Title: Indole-3-carbinol

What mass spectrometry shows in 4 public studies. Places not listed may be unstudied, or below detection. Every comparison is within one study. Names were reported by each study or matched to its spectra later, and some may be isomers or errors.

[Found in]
blood plasma (Homo sapiens)	1 study
feces (Homo sapiens)	1 study
urine (Homo sapiens)	1 study
blood serum (Macaca fascicularis)	1 study
hepatic portal vein serum (Macaca fascicularis)	1 study